**Homo sapiens LEPROT Leptin receptor gene-related protein [O15243]**

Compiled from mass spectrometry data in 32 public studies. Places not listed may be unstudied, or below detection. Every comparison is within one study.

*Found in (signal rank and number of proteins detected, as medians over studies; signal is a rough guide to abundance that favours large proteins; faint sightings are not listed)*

* blood [rank 1600 of 3400 (1 study)]
* neutrophils [rank 1900 of 3000 (1 study)]
* hepatic stellate cells [rank 3100 of 6400 (1 study)]
* microglia [rank 3600 of 7200 (1 study)]
* thoracic aorta [rank 3800 of 6800 (1 study)]
* liver sinusoidal endothelial cells [rank 3800 of 6800 (1 study)]
* differentiated neural progenitor cells [rank 3700 of 5900 (1 study)]
* iPSC-derived cardiomyocytes [rank 3700 of 6000 (1 study)]
* K562 cells [rank 4400 of 7700 (2 studies, 4400 to 4500)]
* MCF10A cells [rank 4400 of 6300 (1 study)]
* HT-1080 cells [rank 6100 of 8900 (1 study)]

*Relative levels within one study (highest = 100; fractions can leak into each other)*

* thyroid cancer cells 100, upper aerodigestive tract cancer cell lines 61, kidney cancer cell lines 54, central nervous system cancer cell lines 53, down to haematopoietic and lymphoid cancer cell lines 13
* SK-MEL-3 cells 100, SH-4 cells 75, RPMI-7951 cells 65, A375 cells 42, down to SK-MEL-1 cells 39
* TALL-104 cells 100, ALL-PO cells 100, Kasumi-10 cells 96, NALM-16 cells 89, down to MOLT-4 cells 16

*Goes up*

* 6 Gy irradiation (48 h) vs untreated, in PBRM1 knockout cells — human 1BR3-hTERT immortalized fibroblasts — 1.4x (n=2)
* doxycycline-induced EWSR1-ERG knockdown vs untreated — human CHLA-25 Ewing sarcoma cells with doxycycline-inducible EWSR1-ERG shRNA — 2.6x (n=3)
* gefitinib-resistant HCC827/GR vs parental HCC827 — human HCC827 lung adenocarcinoma cells — 2.2x (n=3)
* Torin2 (24 h) vs DMSO — human HMC3 microglial cells — 2.8x (n=3)
* day 17 of differentiation vs day 0 — human induced pluripotent stem cells differentiated into keratinocytes in culture — 4.4x (n=5)
* MYLIP knockdown vs non-targeting control — lysosomes isolated by Lyso-IP from human K562 CRISPRi cells (total lysosomal extract) — 1.3x (n=3)
* ATP6V1E1 knockdown vs non-targeting control — lysosomes isolated by Lyso-IP from human K562 CRISPRi cells (total lysosomal extract) — 1.4x (n=3)
* PLXNB2 siRNA knockdown vs control siRNA, both as clusters — human MDA-MB-231 breast cancer cells — 3.5x (n=3)
* 100 nM crenolanib vs DMSO control — human MOLM-14 acute myeloid leukemia cells — 1.5x (n=3)
* crenolanib plus HPI-1 combination vs DMSO control — human MOLM-14 acute myeloid leukemia cells — 1.3x (n=3)
* palbociclib 6 days vs 2 days — human RPE1 cells arrested in G1 with palbociclib — 1.4x (n=3)
* DOT1L inhibitor plus EZH2 inhibitor vs DMSO — human SU-DHL-6 diffuse large B cell lymphoma cells — 1.9x (n=4)

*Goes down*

* ITM2B knockdown vs control — migrasomes purified from human 786-O renal carcinoma cells — 1.5x (n=3)
* vemurafenib (24 h) vs untreated — human A375 melanoma cells — 1.8x (n=3)
* SARS-CoV-2 infection (24 h) vs mock — human Calu-3 cells — 1.6x (n=3)
* Torin plus CK2 inhibitor vs Torin alone — cultured human cells (FamC set) — 1.4x (n=4)
* 10 mM FAC vs untreated — human Huh7 hepatoma cells — 1.7x (n=4)
* 10 mM FAC with copper vs untreated — human Huh7 hepatoma cells — 1.8x (n=4)
* iPSC 201B7 vs parental dermal fibroblasts — human induced pluripotent stem cells 201B7 vs human dermal fibroblasts HDF1388 in culture — 4.8x (n=3)
* doxycycline-induced EWSR1-FLI1 knockdown vs untreated — human MHH-ES-1 Ewing sarcoma cells with doxycycline-inducible EWSR1-FLI1 shRNA — 1.9x (n=3)
* doxycycline-induced EWSR1-FLI1 knockdown vs untreated — human RD-ES Ewing sarcoma cells with doxycycline-inducible EWSR1-FLI1 shRNA — 1.7x (n=3)
* temozolomide for 6 days vs untreated — human U251 glioblastoma cells under continuous temozolomide treatment — 2.4x (n=5)

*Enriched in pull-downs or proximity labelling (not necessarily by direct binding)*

* wild-type envelope pull-down vs control pull-down — anti-FLAG pull-downs from human Huh7 cells expressing FLAG-tagged dengue virus envelope protein — 24x (n=3)
* E273T envelope pull-down vs control pull-down — anti-FLAG pull-downs from human Huh7 cells expressing FLAG-tagged dengue virus envelope protein — 24x (n=3)